Equus caballus TIMM10, Mitochondrial import inner membrane translocase subunit

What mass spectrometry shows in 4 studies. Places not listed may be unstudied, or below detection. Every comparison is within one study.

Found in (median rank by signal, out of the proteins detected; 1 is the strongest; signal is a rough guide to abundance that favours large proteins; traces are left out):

- left ventricle | rank 1100 of 3600 (2 studies, 540 to 1700)
- right atrium | rank 1200 of 3900 (2 studies, 500 to 2000)
- left atrium | rank 1100 of 3100 (3 studies, 630 to 1500)
- right ventricle | rank 1700 of 4600 (1 study)
- deep digital flexor tendon | rank 2000 of 3900 (1 study)
- superficial digital flexor tendon | rank 2200 of 4600 (1 study)